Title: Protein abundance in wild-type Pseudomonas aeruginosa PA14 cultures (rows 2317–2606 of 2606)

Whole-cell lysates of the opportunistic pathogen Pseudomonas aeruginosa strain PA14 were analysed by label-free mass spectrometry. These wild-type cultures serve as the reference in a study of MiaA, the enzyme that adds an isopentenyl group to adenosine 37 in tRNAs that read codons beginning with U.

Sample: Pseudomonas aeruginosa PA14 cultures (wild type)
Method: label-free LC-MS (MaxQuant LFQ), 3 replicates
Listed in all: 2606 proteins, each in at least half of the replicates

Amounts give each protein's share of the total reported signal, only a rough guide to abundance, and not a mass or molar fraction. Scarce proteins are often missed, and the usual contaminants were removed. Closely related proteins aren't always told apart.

2317. cas3 CRISPR-associated nuclease/helicase Cas3 subtype I-F/YPEST; 33 ppm
2318. PA14_16470; 33 ppm
2319. PA14_00875; 33 ppm
2320. PA14_54040 Probable amino acid permease; 33 ppm
2321. PA14_40930 Transmembrane protein; 33 ppm
2322. PA14_64950; 33 ppm
2323. PA14_48730 Putative pirin protein; 33 ppm
2324. PA14_53390 DegV domain-containing protein; 33 ppm
2325. PA14_58650 Putative methyl-accepting chemotaxis protein; 33 ppm
2326. PA14_57440; 33 ppm
2327. PA14_25970; 33 ppm
2328. PA14_19940 Secreted protein; 33 ppm
2329. PA14_65760 NAD(P)H quinone oxidoreductase; 33 ppm
2330. PA14_40690 DUF469 domain-containing protein; 32 ppm
2331. PA14_65080; 32 ppm
2332. trpD Anthranilate phosphoribosyltransferase; 32 ppm
2333. eutC Ethanolamine ammonia-lyase small subunit; 32 ppm
2334. PA14_47350 Uncharacterized protein; 32 ppm
2335. PA14_67670; 32 ppm
2336. PA14_64050 diguanylate cyclase; 32 ppm
2337. PA14_46570 Putative transcriptional regulator; 32 ppm
2338. PA14_51060 Transcription elongation factor GreAB; 32 ppm
2339. PA14_01930; 32 ppm
2340. PA14_07140 Uncharacterized protein; 32 ppm
2341. PA14_52290 DUF306 domain-containing protein; 32 ppm
2342. PA14_56950; 32 ppm
2343. PA14_44770; 32 ppm
2344. PA14_29820 Putative exported protein; 32 ppm
2345. PA14_61250; 32 ppm
2346. PA14_00910 Type VI secretion system membrane subunit TssM; 32 ppm
2347. PA14_33030; 32 ppm
2348. PA14_34340; 32 ppm
2349. PA14_13750; 32 ppm
2350. PA14_13150 Putative transcriptional regulator; 31 ppm
2351. PA14_09520; 31 ppm
2352. PA14_50500 Acetyl-CoA carboxylase alpha subunit; 31 ppm
2353. uvrC UvrABC system protein C; 31 ppm
2354. PA14_15830 Putative transcriptional regulator, GntR family; 31 ppm
2355. PA14_40700 YbaK/aminoacyl-tRNA synthetase-associated domain-containing protein; 31 ppm
2356. PA14_64360; 31 ppm
2357. PA14_58380 Putative transcriptional regulator; 31 ppm
2358. PA14_06650; 31 ppm
2359. PA14_10220; 31 ppm
2360. PA14_47680; 30 ppm
2361. PA14_53900 Probable helicase; 30 ppm
2362. PA14_19640; 30 ppm
2363. PA14_65940 Putative NADH:flavin oxidoreductase; 30 ppm
2364. PA14_70770 Putative metal ion transporter; 30 ppm
2365. PA14_29830 Putative methyltransferase; 30 ppm
2366. PA14_25520 UPF0434 protein PA14_25520; 30 ppm
2367. PA14_13810; 30 ppm
2368. PA14_04020 DUF6436 domain-containing protein; 30 ppm
2369. PA14_46240 Putative mechanosensitive ion channel family protein; 30 ppm
2370. PA14_56890 Putative RND efflux transporter; 30 ppm
2371. PA14_72020 Glycosyltransferase; 30 ppm
2372. PA14_29320 Putative NADH dehydrogenase, FAD-containing subunit; 30 ppm
2373. PA14_16460; 30 ppm
2374. PA14_50030 Dual-specificity RNA pseudouridine synthase RluF; 30 ppm
2375. PA14_14060 Putative long-chain-fatty-acid-CoA ligase; 30 ppm
2376. PA14_55640; 30 ppm
2377. PA14_62110; 30 ppm
2378. PA14_16870 Putative ABC transporter ATP-binding protein; 29 ppm
2379. PA14_49330 Dienelactone hydrolase domain-containing protein; 29 ppm
2380. PA14_35210 Putative transcriptional regulator, TetR family; 29 ppm
2381. PA14_25820 Putative lipoprotein; 29 ppm
2382. rlmG Ribosomal RNA large subunit methyltransferase G; 29 ppm
2383. PA14_08620; 29 ppm
2384. PA14_42080; 29 ppm
2385. PA14_36300 Putative transcriptional regulator, TetR family; 29 ppm
2386. PA14_43650 Putative outer membrane receptor protein; 29 ppm
2387. PA14_64500 Putative transcriptional regulator; 29 ppm
2388. PA14_31040 Putative cation efflux system protein; 29 ppm
2389. PA14_16130 Putative carnitine dehydratase; 29 ppm
2390. PA14_27440; 28 ppm
2391. PA14_36250 DUF1911 domain-containing protein; 28 ppm
2392. PA14_44920 Tle cognate immunity protein 4 C-terminal domain-containing protein; 28 ppm
2393. PA14_31720 Putative lysophospholipas; 28 ppm
2394. PA14_56200 Putative lipoprotein; 28 ppm
2395. PA14_20080 Putative membrane protein; 28 ppm
2396. PA14_10670; 28 ppm
2397. PA14_31560 Putative transcriptional regulator, LysR family; 28 ppm
2398. PA14_48970 Helix destabilizing protein of bacteriophage Pf1; 28 ppm
2399. PA14_45930 EAL domain-containing protein; 28 ppm
2400. PA14_49020 DNA-binding protein; 28 ppm
2401. PA14_42460; 28 ppm
2402. PA14_40640; 28 ppm
2403. PA14_61280 Putative epimerase; 27 ppm
2404. PA14_68460 Uncharacterized protein; 27 ppm
2405. PA14_52980; 27 ppm
2406. PA14_01410 Putative transcriptional regulator; 27 ppm
2407. PA14_57760; 27 ppm
2408. PA14_63240 Putative transcriptional regulator; 27 ppm
2409. PA14_32300 Putative kinase; 27 ppm
2410. PA14_72970; 27 ppm
2411. PA14_67990; 27 ppm
2412. PA14_34070 Type VI secretion system contractile sheath small subunit; 27 ppm
2413. PA14_49390; 27 ppm
2414. PA14_52350 Phosphatidylglycerol lysyltransferase; 27 ppm
2415. PA14_69720 Putative hydrolase; 27 ppm
2416. PA14_03870; 27 ppm
2417. PA14_63280 Putative transcriptional regulator; 27 ppm
2418. PA14_24080; 27 ppm
2419. PA14_23050 Putative glucose-6-phosphate 1-epimerase; 27 ppm
2420. PA14_13290; 26 ppm
2421. PA14_19800 Putative transcriptional regulator, AraC family; 26 ppm
2422. sfsA Sugar fermentation stimulation protein homolog; 26 ppm
2423. PA14_29400; 26 ppm
2424. PA14_44160 Putative ATP-NAD kinase; 26 ppm
2425. PA14_34990 Putative TonB-dependent receptor; 26 ppm
2426. PA14_60750; 26 ppm
2427. PA14_41260 Putative two-component response regulator; 26 ppm
2428. rlmD 23S rRNA (uracil(1939)-C(5))-methyltransferase RlmD; 26 ppm
2429. PA14_24260 DUF2797 domain-containing protein; 26 ppm
2430. PA14_35290; 26 ppm
2431. rsfS Ribosomal silencing factor RsfS; 26 ppm
2432. PA14_09810 B3/B4 tRNA-binding domain-containing protein; 26 ppm
2433. PA14_61880; 26 ppm
2434. PA14_22290; 26 ppm
2435. PA14_66320 cyclic-guanylate-specific phosphodiesterase; 25 ppm
2436. PA14_16730 DUF72 domain-containing protein; 25 ppm
2437. PA14_51050; 25 ppm
2438. PA14_13710 Multidrug transporter; 25 ppm
2439. PA14_50540; 25 ppm
2440. PA14_01470 Putative transcriptional regulator; 25 ppm
2441. PA14_02730 Putative dihydrodipicolinate synthetase; 25 ppm
2442. PA14_07380 DUF6985 domain-containing protein; 25 ppm
2443. PA14_56870 DUF1513 domain-containing protein; 25 ppm
2444. PA14_43720 Putative transcriptional regulator; 25 ppm
2445. PA14_13320; 25 ppm
2446. PA14_47660; 25 ppm
2447. PA14_00650 Cupin domain-containing protein; 25 ppm
2448. PA14_70670; 25 ppm
2449. PA14_30820 Putative methyl-accepting chemotaxis transducer; 25 ppm
2450. PA14_25790 Putative selenocysteine lyase; 25 ppm
2451. PA14_50460; 25 ppm
2452. PA14_01780 Putative nucleoside 2-deoxyribosyltransferase; 25 ppm
2453. PA14_16640 Putative lipoprotein; 25 ppm
2454. PA14_16820 Putative efflux transmembrane protein; 24 ppm
2455. PA14_23200; 24 ppm
2456. PA14_50510 DUF2288 domain-containing protein; 24 ppm
2457. xerC Tyrosine recombinase XerC; 24 ppm
2458. mtr Tryptophan-specific transport protein; 24 ppm
2459. PA14_07850 Putative binding protein component of ABC transporter; 24 ppm
2460. PA14_28320 Putative transcriptional regulator, TetR family; 24 ppm
2461. PA14_24920 Putative transcriptional regulator; 24 ppm
2462. PA14_49260; 24 ppm
2463. PA14_17280; 24 ppm
2464. PA14_22190 Uncharacterized protein; 24 ppm
2465. PA14_03265 DUF4194 domain-containing protein; 24 ppm
2466. PA14_67970 Putative dehydrogenase; 24 ppm
2467. PA14_42120 Putative cytochrome c protein; 24 ppm
2468. PA14_56030 Putative glycosyl transferase; 24 ppm
2469. PA14_24240 Rhomboid family intramembrane serine protease; 23 ppm
2470. PA14_38720 Glycolipid-binding domain-containing protein; 23 ppm
2471. PA14_38500 Putative transcriptional regulator, IclR family; 23 ppm
2472. PA14_61620 Putative transcriptional regulator, MerR family; 23 ppm
2473. PA14_27020; 23 ppm
2474. PA14_21730; 23 ppm
2475. PA14_50310 Possible sugar nucleotidyltransferase; 23 ppm
2476. PA14_00560; 23 ppm
2477. PA14_54520; 23 ppm
2478. PA14_62410 PhzF family phenazine biosynthesis protein; 23 ppm
2479. PA14_58240 DUF2300 domain-containing protein; 23 ppm
2480. PA14_48700; 23 ppm
2481. PA14_25920; 23 ppm
2482. PA14_64430 Uncharacterized protein; 22 ppm
2483. PA14_56140 DUF4350 domain-containing protein; 22 ppm
2484. PA14_67630 Putative small-conductance mechanosensitive channel; 22 ppm
2485. PA14_67270; 22 ppm
2486. PA14_12540 Pseudouridine synthase; 22 ppm
2487. PA14_40710 DUF1883 domain-containing protein; 22 ppm
2488. speH S-adenosylmethionine decarboxylase proenzyme; 22 ppm
2489. PA14_44320 Putative hydrolase; 22 ppm
2490. PA14_02750 Putative transcriptional regulator; 22 ppm
2491. PA14_06260 Putative transcriptional regulator, LysR family; 22 ppm
2492. PA14_51920 Acylphosphatase; 22 ppm
2493. PA14_49930 S1 motif domain-containing protein; 22 ppm
2494. PA14_50100; 22 ppm
2495. PA14_01110 Uncharacterized protein; 22 ppm
2496. PA14_28810 DNA 3'-5' helicase; 22 ppm
2497. PA14_62270; 21 ppm
2498. PA14_45210 Putative D-aminopeptidase; 21 ppm
2499. PA14_19860 Protein SirB1 N-terminal domain-containing protein; 21 ppm
2500. PA14_16040; 21 ppm
2501. PA14_58720 Pilus assembly protein; 21 ppm
2502. PA14_33440 Putative transcriptional regulator, LysR family; 21 ppm
2503. PA14_44120 Putative 3-hydroxyisobutyrate dehydrogenase; 21 ppm
2504. PA14_15000 Uncharacterized protein; 21 ppm
2505. arnA Bifunctional polymyxin resistance protein ArnA; 21 ppm
2506. PA14_28580 Methionine aminopeptidase; 20 ppm
2507. PA14_64640 Putative transcriptional regulator, TetR family; 20 ppm
2508. PA14_13770; 20 ppm
2509. PA14_54450; 20 ppm
2510. PA14_68510 3-methylmercaptopropionyl-CoA dehydrogenase; 20 ppm
2511. PA14_02830; 20 ppm
2512. PA14_67820 Putative divergent polysaccharide deacetylas; 20 ppm
2513. PA14_11490 TIGR02281 family clan AA aspartic protease; 20 ppm
2514. PA14_35850 Uncharacterized protein; 20 ppm
2515. PA14_47440 Putative 2-hydroxyacid dehydrogenase; 20 ppm
2516. PA14_54180 TonB-dependent receptor; 20 ppm
2517. PA14_23670 Bleomycin resistance protein; 20 ppm
2518. PA14_31010 Putative cation efflux system protein; 20 ppm
2519. PA14_10850 Putative dehydrogenase; 19 ppm
2520. PA14_04030 Putative lysophospholipase; 19 ppm
2521. PA14_56170 DUF58 domain-containing protein; 19 ppm
2522. PA14_01790 Putative nucleoside 2-deoxyribosyltransferase; 19 ppm
2523. PA14_69610; 19 ppm
2524. PA14_42920 Type VI secretion system baseplate subunit TssK; 19 ppm
2525. PA14_00320 Lipoprotein; 19 ppm
2526. PA14_71910; 19 ppm
2527. PA14_20800 Putative histidine-containing phosphotransfer (HPt) domain; 19 ppm
2528. PA14_48840 Putative dimethylarginine dimethylaminohydrolase; 19 ppm
2529. PA14_03470 Putative response regulator; 18 ppm
2530. PA14_56690; 18 ppm
2531. PA14_36730 maltose alpha-D-glucosyltransferase; 18 ppm
2532. PA14_70590 Helicase; 18 ppm
2533. PA14_42350; 18 ppm
2534. PA14_42360; 18 ppm
2535. PA14_26480; 18 ppm
2536. PA14_29240 Putative hydrolase; 18 ppm
2537. PA14_04590 Phosphoesterase; 18 ppm
2538. PA14_71940; 17 ppm
2539. PA14_45830 Putative flagellar hook-length control protein FliK; 17 ppm
2540. PA14_52270; 17 ppm
2541. PA14_05520; 17 ppm
2542. PA14_36840; 17 ppm
2543. PA14_64780 Putative LysR-type transcriptional regulator; 17 ppm
2544. PA14_61000 Copper resistance protein D domain-containing protein; 17 ppm
2545. PA14_11310 Putative ABC transporter, ATP-binding protein; 17 ppm
2546. PA14_24620 Uncharacterized protein; 16 ppm
2547. PA14_29880; 16 ppm
2548. PA14_43790 Putative aldehyde dehydrogenase; 16 ppm
2549. PA14_38040 Putative transcriptional regulator, AraC family; 16 ppm
2550. PA14_18020 Putative phenazine biosynthesis protein, PhzF family; 16 ppm
2551. PA14_35200 Putative acetyltransferase; 16 ppm
2552. PA14_57360; 16 ppm
2553. PA14_39470 Uncharacterized protein; 16 ppm
2554. PA14_23060; 16 ppm
2555. nhaB Na(+)/H(+) antiporter NhaB; 16 ppm
2556. PA14_00980 FHA domain-containing protein; 16 ppm
2557. yciB Inner membrane-spanning protein YciB; 16 ppm
2558. PA14_28260 Uncharacterized protein; 16 ppm
2559. PA14_70850; 15 ppm
2560. clpS ATP-dependent Clp protease adapter protein ClpS; 15 ppm
2561. PA14_64960; 15 ppm
2562. PA14_48830 Putative transcriptional regulator; 15 ppm
2563. PA14_22670; 15 ppm
2564. hmuV Hemin import ATP-binding protein HmuV; 15 ppm
2565. PA14_29270; 15 ppm
2566. PA14_13430; 15 ppm
2567. PA14_65030 Putative metalloendopeptidase-related membrane protein; 14 ppm
2568. PA14_39330; 14 ppm
2569. PA14_03130 Pyrrole-2-carboxylic acid decarboxylase; 14 ppm
2570. kup Probable potassium transport system protein Kup; 14 ppm
2571. PA14_60280; 14 ppm
2572. PA14_24830 Putative glutathione S-transferase; 14 ppm
2573. PA14_56790 cyclic-guanylate-specific phosphodiesterase; 14 ppm
2574. PA14_72250 Putative metalloprotease; 13 ppm
2575. PA14_47750 Putative nitroreductase; 13 ppm
2576. PA14_37580; 13 ppm
2577. PA14_48600 Putative AMP-binding enzyme; 13 ppm
2578. PA14_07280; 12 ppm
2579. PA14_51090 Probable short-chain dehydrogenase; 12 ppm
2580. PA14_04790 Twin-arginine translocation pathway signal protein; 12 ppm
2581. PA14_50750 30S ribosomal protein S3; 12 ppm
2582. PA14_38200; 12 ppm
2583. PA14_21690; 12 ppm
2584. PA14_30450 Putative transcriptional regulator, LysR family; 12 ppm
2585. PA14_37820 T6SS Phospholipase effector Tle1-like catalytic domain-containing protein; 12 ppm
2586. glnD Bifunctional uridylyltransferase/uridylyl-removing enzyme; 11 ppm
2587. PA14_03730 Putative fatty acid desaturase; 11 ppm
2588. PA14_32940 HTH-type transcriptional regulatory protein TyrR; 11 ppm
2589. PA14_47720; 11 ppm
2590. PA14_06070; 11 ppm
2591. PA14_39150; 11 ppm
2592. PA14_65795 Probable acetolactate synthase large subunit; 11 ppm
2593. PA14_40280 Peptidase; 10 ppm
2594. PA14_27810; 9.8 ppm
2595. PA14_18820 Haem-oxygenase-associated N-terminal helices domain-containing protein; 9.7 ppm
2596. PA14_53920 Probable transcriptional regulator; 9.5 ppm
2597. PA14_72010 Putative glycosyltransferase; 9.4 ppm
2598. PA14_24050; 9.2 ppm
2599. PA14_26880 Putative transcriptional regulator, LysR family; 9.2 ppm
2600. PA14_45710 TPM domain-containing protein; 9.1 ppm
2601. PA14_18860 Uncharacterized protein; 8.4 ppm
2602. PA14_69870; 8.2 ppm
2603. metE 5-methyltetrahydropteroyltriglutamate--homocysteine methyltransferase; 7.8 ppm
2604. PA14_43740 Putative 5-oxo-L-prolinase; 7.7 ppm
2605. PA14_28560 TNase-like domain-containing protein; 4 ppm
2606. PA14_25980; 1.2 ppm